Sus scrofa FCN1 (Ficolin-1)

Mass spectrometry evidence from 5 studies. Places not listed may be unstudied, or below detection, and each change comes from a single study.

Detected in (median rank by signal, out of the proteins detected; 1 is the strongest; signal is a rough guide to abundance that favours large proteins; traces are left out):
blood plasma | no. 190 of 1000 (1 study)
lung | no. 1100 of 4600 (1 study)
lung lower lobe | no. 1400 of 3200 (1 study)
lung | no. 2200 of 6100 (1 study)

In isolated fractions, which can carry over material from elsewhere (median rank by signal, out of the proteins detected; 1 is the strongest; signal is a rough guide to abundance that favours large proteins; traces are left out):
blood plasma, depleted of abundant proteins | no. 67 of 1100 (1 study)

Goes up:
lung biopsies of anaesthetised Yorkshire pigs; endpoint after lavage and harmful ventilation vs before injury: 4.5× (n=2)